# Salt response of root microsomal proteins in the salt-tolerant wild rice Oryza australiensis accession Oa-VR [1-226 of 453]

Seedlings of a salt-tolerant accession of the Australian wild rice Oryza australiensis were grown hydroponically and given 80 mM NaCl for 30 days, or kept without salt. A membrane-enriched microsomal fraction was then prepared from whole roots. Because this species has no sequenced genome, proteins were identified against sequences from related Oryza species, so names and accessions come from those relatives.

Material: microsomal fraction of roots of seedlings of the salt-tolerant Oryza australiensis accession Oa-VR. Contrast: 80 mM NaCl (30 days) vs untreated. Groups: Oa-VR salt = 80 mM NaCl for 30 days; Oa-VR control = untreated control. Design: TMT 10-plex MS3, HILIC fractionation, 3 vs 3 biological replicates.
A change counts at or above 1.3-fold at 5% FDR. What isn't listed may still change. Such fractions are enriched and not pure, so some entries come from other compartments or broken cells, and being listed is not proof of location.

Of 2730 proteins compared, 239 were higher and 214 lower in “Oa-VR salt” than in “Oa-VR control”.

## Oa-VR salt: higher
A0A0E0GUU4 (Cupin type-1 domain-containing protein): 6x, 3/3 agree; A0A0E0FNU8 (EF-hand domain-containing protein): 4.4x, 3/3 agree; A0A0E0GI14 (Cupin type-1 domain-containing protein): 4.1x, 3/3 agree; A0A0E0L058 (GH18 domain-containing protein): 3.4x, 3/3 agree; LOC127768861 (Cupin type-1 domain-containing protein): 3.4x, 3/3 agree; A0A0E0JES0 (Bicarbonate transporter-like transmembrane domain-containing protein): 3.3x, 3/3 agree; A0A0D3HDD5 (Cupin type-1 domain-containing protein): 2.7x, 3/3 agree; A0A0E0MD48 (Dirigent protein): 2.6x, 3/3 agree; A0A0E0IUK6 (Alpha-galactosidase): 2.6x, 3/3 agree; OsI_10661 (Peroxidase): 2.5x, 3/3 agree; A0A0E0JVV7 (Phytocyanin domain-containing protein): 2.4x, 3/3 agree; A0A0E0M319 (UDP-glucuronate 4-epimerase): 2.4x, 3/3 agree; A0A0E0DIZ5 (Fibronectin type III-like domain-containing protein): 2.3x, 3/3 agree; A0A0E0L2E3 (pyruvate, phosphate dikinase): 2.3x, 3/3 agree; A0A0E0MIC0 (GH18 domain-containing protein): 2.2x, 3/3 agree; A0A0E0Q7M1 (Uncharacterized protein): 2.2x, 3/3 agree; A0A0E0K639 (Amino acid transporter transmembrane domain-containing protein): 2.2x, 3/3 agree; A0A0E0L841 (Esterase): 2x, 3/3 agree; A0A0E0C6B0 (ATP synthase subunit beta): 2x, 3/3 agree; A0A0E0CIL2 (Cupin type-1 domain-containing protein): 2x, 3/3 agree; A0A0D3H139 (Germin-like protein): 2x, 3/3 agree; A0A0E0KW83 (Gnk2-homologous domain-containing protein): 2x, 3/3 agree; A0A0E0J4B6 (DUF4220 domain-containing protein): 2x, 3/3 agree; A0A0E0GJ28 (Major facilitator superfamily (MFS) profile domain-containing protein): 2x, 3/3 agree; A0A0E0QC82 (Peptidase A1 domain-containing protein): 1.9x, 3/3 agree; A0A0E0N7H5 (Uncharacterized protein): 1.9x, 3/3 agree; A0A0E0HL96 (Hexosyltransferase): 1.9x, 3/3 agree; A0A0D3F8F9 (Tonoplast intrinsic protein): 1.9x, 3/3 agree; A0A0E0NPB9 (glutathione transferase): 1.9x, 3/3 agree; A0A0E0KGR1 (Ornithine--oxo-acid aminotransferase): 1.9x, 3/3 agree.
Os03g0291500 (Asparagine synthetase [glutamine-hydrolyzing] 1): 1.9x, 3/3 agree; A0A0E0MD41 (Dirigent protein): 1.9x, 3/3 agree; A0A0D3FMM5 (Plasma membrane ATPase): 1.9x, 3/3 agree; Os02g0673100 (Os02g0673100 protein): 1.9x, 3/3 agree; LOC127758678 (Peroxidase): 1.8x, 3/3 agree; A0A0D3GGT5 (Formate dehydrogenase, mitochondrial): 1.8x, 3/3 agree; A0A0E0JI75 (Jacalin-type lectin domain-containing protein): 1.8x, 3/3 agree; A0A0E0LQL7 (L-gulonolactone oxidase): 1.8x, 3/3 agree; A0A0D3GGG2 (GH18 domain-containing protein): 1.8x, 3/3 agree; A0A0E0M4W5 (Uncharacterized protein): 1.8x, 3/3 agree; A0A0E0PZI7 (Uncharacterized protein): 1.8x, 3/3 agree; LOC127770389 (RING-type domain-containing protein): 1.8x, 3/3 agree; A0A0D3H190 (Alpha-carbonic anhydrase domain-containing protein): 1.8x, 3/3 agree; A0A0E0KR05 (Chloride channel protein): 1.7x, 3/3 agree; OsI_13993 (Phytocyanin domain-containing protein): 1.7x, 3/3 agree; I1Q7I4 (Phytocyanin domain-containing protein): 1.7x, 3/3 agree; A0A0E0KQR6 (Phosphatidylinositol-specific phospholipase C X domain-containing protein): 1.7x, 3/3 agree; A0A0D3FF02 (Major facilitator superfamily (MFS) profile domain-containing protein): 1.7x, 3/3 agree; A0A0E0L6X3 (Nucleoside phosphorylase domain-containing protein): 1.7x, 3/3 agree; A0A0D3GSD4 (Major facilitator superfamily (MFS) profile domain-containing protein): 1.7x, 3/3 agree; A0A0E0F6P5 (Peroxidase): 1.6x, 3/3 agree; A0A0E0NZW3 (Cupin type-1 domain-containing protein): 1.6x, 3/3 agree; A0A0E0JYW7 (nicotianamine aminotransferase): 1.6x, 3/3 agree; A0A0E0F0Z5 (Methyltransferase): 1.6x, 3/3 agree; A0A0D3FRG3 (Derlin): 1.6x, 3/3 agree; A0A0E0F5S6 (Probable bifunctional methylthioribulose-1-phosphate dehydratase/enolase-phosphatase E1): 1.6x, 3/3 agree; OsI_22925 (Gnk2-homologous domain-containing protein): 1.6x, 3/3 agree; A0A0E0M4U2 (Phytocyanin domain-containing protein): 1.6x, 3/3 agree; A0A0E0MJB0 (Peptidase C14 caspase domain-containing protein): 1.6x, 3/3 agree; A0A0E0DBR9 (Sucrose synthase): 1.6x, 3/3 agree.
A0A0E0DIG5 (non-specific serine/threonine protein kinase): 1.6x, 3/3 agree; A0A0E0J6N4 (Peptidylprolyl isomerase): 1.6x, 3/3 agree; A0A0E0L052 (GH18 domain-containing protein): 1.6x, 3/3 agree; A0A0D3FDY7 (FAD-binding domain-containing protein): 1.6x, 3/3 agree; A0A0E0KD80 (PH domain-containing protein): 1.6x, 3/3 agree; A0A0E0L9X2 (Alpha-mannosidase): 1.6x, 3/3 agree; A0A0D3FMV1 (Lipoxygenase): 1.6x, 3/3 agree; OsI_24560 (pyridoxal 5'-phosphate synthase (glutamine hydrolyzing)): 1.6x, 3/3 agree; A0A0E0JNA1 (Methyltransferase domain-containing protein): 1.6x, 3/3 agree; LOC127781699 (Fatty acyl-CoA reductase): 1.6x, 3/3 agree; A0A0E0LK25 (Uncharacterized protein): 1.6x, 3/3 agree; A0A0D3GS08 (X8 domain-containing protein): 1.6x, 3/3 agree; A0A0D3ES57 (Peptidase A1 domain-containing protein): 1.6x, 3/3 agree; A0A0E0JLC7 (Neutral ceramidase): 1.5x, 3/3 agree; A0A0D3EJ67 (Protein MAO HUZI 4, chloroplastic): 1.5x, 3/3 agree; A0A0E0KB13 (NADP-dependent oxidoreductase domain-containing protein): 1.5x, 3/3 agree; A0A0E0JHN0 (Methyltransferase type 11 domain-containing protein): 1.5x, 3/3 agree; A0A0E0E658 (Mitogen-activated protein kinase): 1.5x, 3/3 agree; A0A0E0MNK4 (Phosphoinositide phospholipase C): 1.5x, 3/3 agree; A0A0E0I0Z0 (CG-1 domain-containing protein): 1.5x, 3/3 agree; A0A0E0IA61 (FAS1 domain-containing protein): 1.5x, 3/3 agree; A0A0D3EMM1 (Germin-like protein): 1.5x, 3/3 agree; A0A0D3F9N6 (ribose-phosphate diphosphokinase): 1.5x, 3/3 agree; Os11g0679000 (Os11g0679000 protein): 1.5x, 3/3 agree; A0A0E0F243 (ELMO domain-containing protein): 1.5x, 3/3 agree; A0A0E0DH18 (Alpha-L-fucoside fucohydrolase): 1.5x, 3/3 agree; A0A0E0KBL9 (EF-hand domain-containing protein): 1.5x, 3/3 agree; A0A0E0HLM2 (tricin synthase): 1.5x, 3/3 agree; A0A0E0M4C0 (Auxin efflux carrier family protein): 1.5x, 3/3 agree; A0A0D3EK05 (rRNA N-glycosidase): 1.5x, 3/3 agree.
A0A0E0LQ67 (Phosphoinositide phospholipase C): 1.5x, 3/3 agree; A0A0E0MDW0 (Methylthioribose-1-phosphate isomerase): 1.5x, 3/3 agree; A0A0D3FU17 (ribose-5-phosphate isomerase): 1.5x, 3/3 agree; A0A0E0EN55 (glycerophosphodiester phosphodiesterase): 1.5x, 3/3 agree; A0A0E0H5M8 (Calcium-transporting ATPase): 1.5x, 3/3 agree; A0A0E0ERR3 (glucan endo-1,3-beta-D-glucosidase): 1.5x, 3/3 agree; A0A0E0D6W5 (Oligopeptide transporter): 1.5x, 3/3 agree; A0A0E0IAB8 (enoyl-[acyl-carrier-protein] reductase (NADH)): 1.5x, 3/3 agree; A0A0E0K887 (FAS1 domain-containing protein): 1.5x, 3/3 agree; A0A0E0KSW7 (Aquaporin): 1.5x, 3/3 agree; A0A0E0KU74 (FAS1 domain-containing protein): 1.5x, 3/3 agree; A0A0E0J925 (Protein RETICULATA-RELATED 1, chloroplastic): 1.5x, 3/3 agree; OsI_32530 (Peroxidase): 1.5x, 3/3 agree; A0A0E0DE17 (Ubiquinol-cytochrome c chaperone domain-containing protein): 1.5x, 3/3 agree; A0A0E0MPL3 (MPBQ/MBSQ family SAM-binding methyltransferase profile domain-containing protein): 1.5x, 3/3 agree; A0A0E0EIR1 (Cupin type-1 domain-containing protein): 1.5x, 3/3 agree; A0A0E0KL09 (soluble epoxide hydrolase): 1.5x, 3/3 agree; A0A0E0EXW1 (GH18 domain-containing protein): 1.5x, 3/3 agree; A0A0E0LNW0 (Dipeptidylpeptidase IV N-terminal domain-containing protein): 1.5x, 3/3 agree; A0A0E0LK29 (Aquaporin): 1.5x, 3/3 agree; A0A0E0KB34 (Translocase of chloroplast): 1.5x, 3/3 agree; A0A0E0JTI1 (Glucan endo-1,3-beta-D-glucosidase): 1.5x, 3/3 agree; A0A0E0MB12 (non-specific serine/threonine protein kinase): 1.5x, 3/3 agree.

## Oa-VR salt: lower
A0A0E0CJE3 (CTLH domain-containing protein): 5.2x, 3/3 agree; LOC127768030 (Ribosomal protein L19): 5.2x, 3/3 agree; A0A0E0M1V4 (Cytochrome P450): 3x, 3/3 agree; A0A0E0JP86 (ubiquitinyl hydrolase 1): 2.9x, 3/3 agree; A0A0E0D3R9 (SEC1 family transport protein SLY1): 2.8x, 3/3 agree; A0A0E0CA07 (PGG domain-containing protein): 2.5x, 3/3 agree; A0A0E0JPX5 (Cytochrome P450): 2.5x, 3/3 agree; A0A0E0KMD0 (Cytochrome P450): 2.4x, 3/3 agree.
MLO (MLO-like protein): 2.4x, 3/3 agree; A0A0E0MP22 (Cytochrome P450): 2.4x, 3/3 agree; A0A0E0M4L9 (Uncharacterized protein): 2.4x, 3/3 agree; Os01g0731600 (Os01g0731600 protein): 2.3x, 3/3 agree; A0A0E0K0Y6 (Thioredoxin domain-containing protein): 2.3x, 3/3 agree; A0A0E0F936 (V-type proton ATPase subunit S1/VOA1 transmembrane domain-containing protein): 2.3x, 3/3 agree; A0A0E0IAA7 (60S ribosomal protein L7a): 2.3x, 3/3 agree; A0A0D3GL25 (HMG box domain-containing protein): 2.3x, 3/3 agree.
OsI_00589 (Peroxidase): 2.2x, 3/3 agree; A0A0E0KYI1 (1-aminocyclopropane-1-carboxylate oxidase): 2.2x, 3/3 agree; LOC127771418 (Potassium transporter): 2.2x, 3/3 agree; OsI_19264 (Ribosomal protein L15): 2.1x, 3/3 agree; A0A0E0MAJ8 (Uncharacterized protein): 2.1x, 3/3 agree; A0A0E0JGC2 (Uncharacterized protein): 2.1x, 3/3 agree; A0A0E0M9Z3 (Cytochrome P450): 2x, 3/3 agree; A0A0E0GFR9 (Delta(14)-sterol reductase): 2x, 3/3 agree.
A0A0E0LPS8 (Potassium transporter): 2x, 3/3 agree; OsI_08920 (Uncharacterized protein): 2x, 3/3 agree; A0A0E0K7L7 (Citrate transporter-like domain-containing protein): 2x, 3/3 agree; A0A0E0MAE1 (Citrate transporter-like domain-containing protein): 1.9x, 3/3 agree; A0A0E0N004 (Potassium channel): 1.9x, 3/3 agree; OsI_07761 (Major facilitator superfamily (MFS) profile domain-containing protein): 1.9x, 3/3 agree; A0A0E0RJA1 (Cytochrome P450): 1.8x, 3/3 agree; A0A0E0I7M8 (ABC transporter domain-containing protein): 1.8x, 3/3 agree.
A0A0E0INC8 (HMG box domain-containing protein): 1.8x, 3/3 agree; A0A0E0N6W5 (Nucleotide-diphospho-sugar transferase domain-containing protein): 1.8x, 3/3 agree; A0A0E0JHC3 (Acyl transferase 4): 1.8x, 3/3 agree; I1PNW7 (HMG box domain-containing protein): 1.8x, 3/3 agree; A0A0E0LG00 (Tetraspanin): 1.8x, 3/3 agree; A0A0E0JMM7 (Uncharacterized protein): 1.8x, 3/3 agree; A0A0D3GKT6 (Uncharacterized protein): 1.8x, 3/3 agree; A0A0E0G0F5 (Aconitase/3-isopropylmalate dehydratase large subunit alpha/beta/alpha domain-containing protein): 1.8x, 3/3 agree.
A0A0E0C7R8 (cellulose synthase (UDP-forming)): 1.8x, 3/3 agree; A0A0D3EMB6 (Ribosomal protein eL8/eL30/eS12/Gadd45 domain-containing protein): 1.8x, 3/3 agree; A0A0E0JKJ4 (Band 7 domain-containing protein): 1.8x, 3/3 agree; LOC127778855 (Peroxidase): 1.7x, 3/3 agree; A0A0E0HNX9 (Trichome birefringence-like N-terminal domain-containing protein): 1.7x, 3/3 agree; A0A0E0KC94 (Serine/arginine-rich splicing factor RS2Z32): 1.7x, 3/3 agree; A0A0E0CLS8 (Alkaline/neutral invertase): 1.7x, 3/3 agree; A0A0E0N314 (Copper transport protein): 1.7x, 3/3 agree.
A0A0E0M9N8 (Uncharacterized protein): 1.7x, 3/3 agree; A0A0E0LJ31 (Metal transporter): 1.7x, 3/3 agree; OsI_21251 (Histone H4 deacetylase): 1.7x, 3/3 agree; A0A0D3F3P9 (60S ribosomal protein L27): 1.7x, 3/3 agree; A0A0E0EG26 (RRM domain-containing protein): 1.7x, 3/3 agree; A0A0D3G0K2 ((S)-2-hydroxy-acid oxidase): 1.7x, 3/3 agree; A0A0E0JLY1 (NAB domain-containing protein): 1.7x, 3/3 agree; A0A0E0JXD4 (hydroperoxide dehydratase): 1.7x, 3/3 agree.
A0A0E0DML9 (non-specific serine/threonine protein kinase): 1.6x, 3/3 agree; A0A0E0GCX4 (Annexin): 1.6x, 3/3 agree; A0A0D3HRV9 (Amidase domain-containing protein): 1.6x, 3/3 agree; OP_Ba004F03-1 (Alcohol dehydrogenase family-2): 1.6x, 3/3 agree; A0A0E0LI46 (Glucose/Sorbosone dehydrogenase domain-containing protein): 1.6x, 3/3 agree; A0A0E0L237 (Glycosyltransferase STELLO1): 1.6x, 3/3 agree; A0A0D3FEN2 (Eukaryotic translation initiation factor 3 subunit K): 1.6x, 3/3 agree; A0A0E0KA10 (STAS domain-containing protein): 1.6x, 3/3 agree.
I1NQB0 (NAB domain-containing protein): 1.6x, 3/3 agree; A0A0E0NHM8 (CCHC-type domain-containing protein): 1.6x, 3/3 agree; A0A0E0L0C3 (non-specific serine/threonine protein kinase): 1.6x, 3/3 agree; A0A0E0I7I5 (Transmembrane 9 superfamily member): 1.6x, 3/3 agree; A0A0E0P9Y1 (Major facilitator superfamily (MFS) profile domain-containing protein): 1.6x, 3/3 agree; LOC127756779 (Alpha/beta hydrolase fold-3 domain-containing protein): 1.5x, 3/3 agree; A0A0E0Q695 (Cellulose synthase): 1.5x, 3/3 agree; A0A0E0ME93 (non-specific serine/threonine protein kinase): 1.5x, 3/3 agree.
A0A0D3EY88 (Uncharacterized protein): 1.5x, 3/3 agree; A0A0D3G1B5 (beta-fructofuranosidase): 1.5x, 3/3 agree; A0A0E0M5M6 (Cinnamyl-alcohol dehydrogenase): 1.5x, 3/3 agree; A0A0E0M3W8 (Uncharacterized protein): 1.5x, 3/3 agree; A0A0D3HGH2 (Uncharacterized protein): 1.5x, 3/3 agree; A0A0E0L7M1 (Protein kinase domain-containing protein): 1.5x, 3/3 agree; A0A0E0KFV1 (Secretory carrier-associated membrane protein): 1.5x, 3/3 agree; A0A0D3HK28 (non-specific serine/threonine protein kinase): 1.5x, 3/3 agree.
I1QVU6 (Expansin-like EG45 domain-containing protein): 1.5x, 3/3 agree; A0A0E0CQM3 (Fatty acid desaturase domain-containing protein): 1.5x, 3/3 agree; A0A0E0PZN2 (non-specific serine/threonine protein kinase): 1.5x, 3/3 agree; A0A0E0C1B0 (Uncharacterized protein): 1.5x, 3/3 agree; A0A0E0L6M9 (RING-type E3 ubiquitin transferase): 1.5x, 3/3 agree; A0A0E0JIJ6 (glutamate carboxypeptidase II): 1.5x, 3/3 agree; A0A0E0N3W8 (non-specific serine/threonine protein kinase): 1.5x, 3/3 agree; A0A0E0KA02 (Cytochrome b561 and DOMON domain-containing protein): 1.5x, 3/3 agree.
A0A0D3G299 (Eukaryotic translation initiation factor 3 subunit F): 1.5x, 3/3 agree; A0A0D3HQ62 (GH18 domain-containing protein): 1.5x, 3/3 agree; A0A0D3GIW9 (Major facilitator superfamily (MFS) profile domain-containing protein): 1.5x, 3/3 agree; A0A0E0D5B6 (eRF1/Pelota-like N-terminal domain-containing protein): 1.5x, 3/3 agree; A0A0E0DD74 (Eukaryotic translation initiation factor 3 subunit H): 1.5x, 3/3 agree; A0A0E0MCP0 (Late embryogenesis abundant protein LEA-2 subgroup domain-containing protein): 1.5x, 3/3 agree; A0A0E0CS20 (Glabrous enhancer-binding protein-like DBD domain-containing protein): 1.5x, 3/3 agree; A0A0E0NVG5 (Esterase): 1.5x, 3/3 agree.
A0A0E0LIJ6 (Eukaryotic translation initiation factor 3 subunit E): 1.5x, 3/3 agree; I1P8X3 (Protein DETOXIFICATION): 1.5x, 3/3 agree; A0A0D3FU76 (FACT complex subunit): 1.5x, 3/3 agree; A0A0E0QC10 (Uncharacterized protein): 1.5x, 3/3 agree; A0A0E0KIQ9 (Endoglucanase): 1.5x, 3/3 agree; A0A0E0CPW1 (Histone H4): 1.5x, 3/3 agree; OsI_04990 (Anaphase-promoting complex subunit 4-like WD40 domain-containing protein): 1.5x, 3/3 agree; OsI_05282 (RRM domain-containing protein): 1.5x, 3/3 agree.
A0A0D3F8Q3 (HMG box domain-containing protein): 1.5x, 3/3 agree; A0A0D3EYP1 (glutathione transferase): 1.4x, 3/3 agree; A0A0E0EEL9 (RRM domain-containing protein): 1.4x, 3/3 agree; A0A0D3GN47 (Thioredoxin): 1.4x, 3/3 agree; A0A0E0EAI3 (Cellulose synthase): 1.4x, 3/3 agree; A0A0D3FPN5 (Methyltransferase): 1.4x, 3/3 agree; A0A0E0DNI3 (Eukaryotic translation initiation factor 3 subunit L): 1.4x, 3/3 agree; I1P590 (H(+)-exporting diphosphatase): 1.4x, 3/3 agree.
A0A0E0JMF3 (60S ribosomal protein L37a): 1.4x, 3/3 agree.

Several cupin-domain (germin-like) proteins, a dirigent protein, a peroxidase and a phytocyanin rise with salt, which points to remodelling of the root cell wall and apoplast. Several cytochrome P450s, two potassium transporters and a potassium channel fall. The fraction is a crude membrane preparation, so it includes ER-bound ribosomes and some soluble proteins alongside plasma membrane and tonoplast.